Staphylococcus aureus SAUSA300_0556 (SIS domain protein)

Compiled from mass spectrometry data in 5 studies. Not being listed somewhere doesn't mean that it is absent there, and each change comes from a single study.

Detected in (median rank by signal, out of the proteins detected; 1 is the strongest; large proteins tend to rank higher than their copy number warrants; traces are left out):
- cultured cells — rank 630 of 1500 (5 studies, 450 to 680)

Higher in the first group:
- secreted proteins from Staphylococcus aureus USA300 LAC cultures grown in TSB | 16 h vs 3 h of growth | 1.8x (n=4)

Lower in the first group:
- Staphylococcus aureus JE2 (MRSA) cultures grown on agar | growth in milk vs growth on BHI | 2.8x (n=5)
- Staphylococcus aureus JE2 (MRSA) cultures grown on agar | growth in milk vs growth on bovine serum | 2.1x (n=5)